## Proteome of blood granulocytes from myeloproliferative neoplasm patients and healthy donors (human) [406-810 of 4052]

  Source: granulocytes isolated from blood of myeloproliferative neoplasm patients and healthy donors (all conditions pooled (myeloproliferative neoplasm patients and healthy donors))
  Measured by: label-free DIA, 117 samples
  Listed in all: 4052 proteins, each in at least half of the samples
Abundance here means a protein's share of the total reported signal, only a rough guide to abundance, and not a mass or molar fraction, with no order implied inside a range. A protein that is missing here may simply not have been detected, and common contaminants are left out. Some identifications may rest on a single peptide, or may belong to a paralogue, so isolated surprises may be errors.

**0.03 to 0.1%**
  ALDH3B1 [P43353]
  ARAP1 [Q96P48]
  ARRB2 [P32121]
  ATP6V1E1 [P36543]
  ATP8A1 [Q9Y2Q0]
  CCT7 [Q99832]
  CHMP2A [O43633]
  COPA [P53621]
  DOCK2 [Q92608]
  FAH [P16930]
  FBP1 [P09467]
  FUBP1 [Q96AE4]
  GNB2 [P62879]
  GNPDA1 [P46926]
  GPD2 [P43304]
  HNRNPA2B1 [P22626]
  HNRNPU [Q00839]
  HNRNPUL1 [Q9BUJ2]
  HSD17B4 [P51659]
  IFI35 [P80217]
  IMPA1 [P29218]
  IQCB1 [Q15051]
  IQGAP2 [Q13576]
  LCP2 [Q13094]
  LIMCH1 [Q9UPQ0]
  MGST2 [Q99735]
  MOGS [Q13724]
  NCL [P19338]
  NPC2 [P61916]
  ORM1 [P02763]
  PEBP1 [P30086]
  PITHD1 [Q9GZP4]
  PLBD1 [Q6P4A8]
  PPP1CB [P62140]
  PRKCSH [P14314]
  PSMA1 [P25786]
  PSMA2 [P25787]
  RAB27A [P51159]
  RPIA [P49247]
  SARS1 [P49591]
  SF3B3 [Q15393]
  SH3BGRL [O75368]
  SLC44A2 [Q8IWA5]
  SMAP2 [Q8WU79]
  SOD2 [P04179]
  TMEM33 [P57088]
  TXNDC17 [Q9BRA2]
  U2AF2 [P26368]
  UBE2N [P61088]
  VDAC3 [Q9Y277]
  XPO7 [Q9UIA9]
  XRCC6 [P12956]

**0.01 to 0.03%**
  ABRACL [Q9P1F3]
  ACADVL [P49748]
  ACAT1 [P24752]
  ACO2 [Q99798]
  ACTN3 [Q08043]
  ADAM10 [O14672]
  ADGRG3 [Q86Y34]
  ADH5 [P11766]
  AGTRAP [Q6RW13]
  AKR7A2 [O43488]
  ALDH2 [P05091]
  ALDH4A1 [P30038]
  AMPD1 [P23109]
  ANK1 [P16157]
  ANP32A [P39687]
  ANP32B [Q92688]
  AP1B1 [Q10567]
  AP1G1 [O43747]
  AP1M1 [Q9BXS5]
  AP2A1 [O95782]
  AP2B1 [P63010]
  APAF1 [O14727]
  APEX1 [P27695]
  APOBR [Q0VD83]
  ARCN1 [P48444]
  ARF4 [P18085]
  ARF5 [P84085]
  ARHGAP45 [Q92619]
  ARHGAP9 [Q9BRR9]
  ARHGEF2 [Q92974]
  ARL8B [Q9NVJ2]
  ATG3 [Q9NT62]
  ATG7 [O95352]
  ATP5F1C [P36542]
  ATP5F1D [P30049]
  ATP5PD [O75947]
  BAX [Q07812]
  BIN2 [Q9UBW5]
  BLVRA [P53004]
  BNIP2 [Q12982]
  BZW1 [Q7L1Q6]
  CA1 [P00915]
  CA2 [P00918]
  CAB39 [Q9Y376]
  CAD [P27708]
  CAPZA1 [P52907]
  CAPZA2 [P47755]
  CASP1 [P29466]
  CBL [P22681]
  CCDC88B [A6NC98]
  CCT4 [P50991]
  CD177 [Q8N6Q3]
  CD37 [P11049]
  CD47 [Q08722]
  CD53 [P19397]
  CLTA [P09496]
  CNPY2 [Q9Y2B0]
  COASY [Q13057]
  COPG1 [Q9Y678]
  COPS2 [P61201]
  COPS3 [Q9UNS2]
  COPZ1 [P61923]
  CORO7 [P57737]
  COX5A [P20674]
  COX7A2L [O14548]
  CPNE2 [Q96FN4]
  CR1 [P17927]
  CSTB [P04080]
  CTSC [P53634]
  CYB5R3 [P00387]
  CYBC1 [Q9BQA9]
  CYFIP2 [Q96F07]
  CYSTM1 [Q9H1C7]
  DDB1 [Q16531]
  DDX6 [P26196]
  DECR1 [Q16698]
  DEF6 [Q9H4E7]
  DEK [P35659]
  DHX15 [O43143]
  DNAJC13 [O75165]
  DOCK8 [Q8NF50]
  DPYSL2 [Q16555]
  DYNLL1 [P63167]
  EEF1B2 [P24534]
  EIF2S1 [P05198]
  EIF3A [Q14152]
  EIF3E [P60228]
  EIF4A1 [P60842]
  EIF4G2 [P78344]
  ELOC [Q15369]
  EML2 [O95834]
  EML4 [Q9HC35]
  ENY2 [Q9NPA8]
  EPB42 [P16452]
  ERAP1 [Q9NZ08]
  ESYT1 [Q9BSJ8]
  ETFB [P38117]
  ETHE1 [O95571]
  EWSR1 [Q01844]
  FCAR [P24071]
  FEN1 [P39748]
  FFAR2 [O15552]
  FGG [P02679]
  FGR [P09769]
  FPR1 [P21462]
  FUCA1 [P04066]
  GARS1 [P41250]
  GCLM [P48507]
  GDI1 [P31150]
  GET3 [O43681]
  GFUS [Q13630]
  GGCT [O75223]
  GGH [Q92820]
  GLOD4 [Q9HC38]
  GLTP [Q9NZD2]
  GMFB [P60983]
  GMIP [Q9P107]
  GMPPA [Q96IJ6]
  GMPPB [Q9Y5P6]
  GNAQ [P50148]
  GNB1 [P62873]
  GNG2 [P59768]
  GOLGA7 [Q7Z5G4]
  GOT1 [P17174]
  GP1BB [P13224]
  GPAT3 [Q53EU6]
  GPX1 [P07203]
  GRK2 [P25098]
  GSS [P48637]
  GYS1 [P13807]
  H1-2 [P16403]
  H1-4 [P10412]
  H1-5 [P16401]
  H3C1 [P68431]
  HADHA [P40939]
  HDGF [P51858]
  HEXA [P06865]
  HEXB [P07686]
  HGS [O14964]
  HLA-A [P04439]
  HLA-C [P10321]
  HM13 [Q8TCT9]
  HMGB1 [P09429]
  HNRNPC [P07910]
  HNRNPF [P52597]
  HNRNPL [P14866]
  HSP90AA4P [Q58FG1]
  IARS1 [P41252]
  IDH1 [O75874]
  IER3IP1 [Q9Y5U9]
  IGHG1 [P01857]
  ILK [Q13418]
  IMPDH2 [P12268]
  INPP5D [Q92835]
  ITGAX [P20702]
  JAML [Q86YT9]
  KARS1 [Q15046]
  KCNAB2 [Q13303]
  LAMB3 [Q13751]
  LANCL1 [O43813]
  LGALS3 [P17931]
  LMNB2 [Q03252]
  LRRK2 [Q5S007]
  LSM8 [O95777]
  LSP1 [P33241]
  LYN [P07948]
  MAN2B1 [O00754]
  MAP2K1 [Q02750]
  MAPK14 [Q16539]
  MARCKS [P29966]
  MARS1 [P56192]
  MFSD10 [Q14728]
  MICAL1 [Q8TDZ2]
  MME [P08473]
  MOSPD2 [Q8NHP6]
  MPDU1 [O75352]
  MT-ATP6 [P00846]
  MTAP [Q13126]
  MYO9B [Q13459]
  NBEAL2 [Q6ZNJ1]
  NCKAP1L [P55160]
  NECAP2 [Q9NVZ3]
  NIT2 [Q9NQR4]
  NME1 [P15531]
  NNT [Q13423]
  NPM1 [P06748]
  NQO2 [P16083]
  NRM [Q8IXM6]
  NSF [P46459]
  NUDT21 [O43809]
  NUP210 [Q8TEM1]
  NUTF2 [P61970]
  OLA1 [Q9NTK5]
  PACSIN2 [Q9UNF0]
  PAFAH1B3 [Q15102]
  PARVG [Q9HBI0]
  PCYOX1 [Q9UHG3]
  PDCD10 [Q9BUL8]
  PDCD6 [O75340]
  PEAK3 [Q6ZS72]
  PECAM1 [P16284]
  PEF1 [Q9UBV8]
  PFKL [P17858]
  PGRMC2 [O15173]
  PHB
  PIP4K2A [P48426]
  PKLR [P30613]
  PLEK [P08567]
  PLIN3 [O60664]
  PPM1B [O75688]
  PPP1CA [P62136]
  PRCP [P42785]
  PREP [P48147]
  PREX1 [Q8TCU6]
  PRG3 [Q9Y2Y8]
  PRKAG1 [P54619]
  PRKAR1A [P10644]
  PRKCB [P05771]
  PRPF8 [Q6P2Q9]
  PRPSAP1 [Q14558]
  PSMA3 [P25788]
  PSMB1 [P20618]
  PSMB3 [P49720]
  PSMC2 [P35998]
  PSMC4 [P43686]
  PSMC6 [P62333]
  PSMD11 [O00231]
  PSMD12 [O00232]
  PSMD14 [O00487]
  PSMD2 [Q13200]
  PSMD8 [P48556]
  PSME2 [Q9UL46]
  PSTPIP1 [O43586]
  PTBP1 [P26599]
  PTK2B [Q14289]
  PTMA [P06454]
  PTPN1 [P18031]
  PTPRE [P23469]
  PYGB [P11216]
  QPCT [Q16769]
  RAB14 [P61106]
  RAB1B [Q9H0U4]
  RAB2A [P61019]
  RAB5B [P61020]
  RACK1 [P63244]
  RAD23B [P54727]
  RANBP1 [P43487]
  RAP1A [P62834]
  RAP1B [P61224]
  RAP2B [P61225]
  RASAL3 [Q86YV0]
  RASSF5 [Q8WWW0]
  RCC1 [P18754]
  RETN [Q9HD89]
  RIPOR2 [Q9Y4F9]
  ROCK1 [Q13464]
  RPL13 [P26373]
  RPL18 [Q07020]
  RPN2 [P04844]
  RPS10 [P46783]
  RPS13 [P62277]
  RPS16 [P62249]
  RPS6 [P62753]
  RPS8 [P62241]
  RPS9 [P46781]
  RPSA [P08865]
  RSU1 [Q15404]
  RTN3 [O95197]
  RUVBL1 [Q9Y265]
  RUVBL2 [Q9Y230]
  S100P [P25815]
  SCCPDH [Q8NBX0]
  SDCBP [O00560]
  SEC31A [O94979]
  SEC61G [P60059]
  SEPTIN7 [Q16181]
  SF3B1 [O75533]
  SFPQ [P23246]
  SFXN1 [Q9H9B4]
  SH3BGRL3 [Q9H299]
  SKAP2 [O75563]
  SLC11A1 [P49279]
  SLC25A11 [Q02978]
  SLC25A24 [Q6NUK1]
  SLC2A3 [P11169]
  SLC4A1 [P02730]
  SLC8B1 [Q6J4K2]
  SMC1A [Q14683]
  SMCHD1 [A6NHR9]
  SNX27 [Q96L92]
  SNX3 [O60493]
  SOD1 [P00441]
  SORL1 [Q92673]
  SPCS3 [P61009]
  SRSF1 [Q07955]
  SRSF2 [Q01130]
  SSR1 [P43307]
  STAT1 [P42224]
  STIM1 [Q13586]
  STK10 [O94804]
  STMN1 [P16949]
  STT3A [P46977]
  STT3B [Q8TCJ2]
  STX3 [Q13277]
  STX7 [O15400]
  SUB1 [P53999]
  SULT1B1 [O43704]
  SUN2 [Q9UH99]
  SYNCRIP [O60506]
  SYPL1 [Q16563]
  TAP1 [Q03518]
  TAPBP [O15533]
  TCN1 [P20061]
  TCP1 [P17987]
  TECRL [Q5HYJ1]
  THEMIS2 [Q5TEJ8]
  TMED10 [P49755]
  TMED5 [Q9Y3A6]
  TMED9 [Q9BVK6]
  TMOD3 [Q9NYL9]
  TMPO
  TMSB4Y [O14604]
  TNFAIP8 [O95379]
  TNFAIP8L2 [Q6P589]
  TNNC2 [P02585]
  TOLLIP [Q9H0E2]
  TOP2B [Q02880]
  TPP1 [O14773]
  TRAPPC4 [Q9Y296]
  TRIM21 [P19474]
  TSPO
  TTN [Q8WZ42]
  TUFM [P49411]
  TWF2 [Q6IBS0]
  TYMP [P19971]
  UBA6 [A0AVT1]
  UBE2K [P61086]
  UBE2M [P61081]
  UBE2V1 [Q13404]
  UFD1 [Q92890]
  UGGT1 [Q9NYU2]
  UQCRC1 [P31930]
  USO1 [O60763]
  USP14 [P54578]
  USP9X [Q93008]
  VDAC1 [P21796]
  VKORC1 [Q9BQB6]
  VPS26A [O75436]
  VPS4B [O75351]
  WAS [P42768]
  YARS1 [P54577]
  YWHAQ [P27348]
  ZYX [Q15942]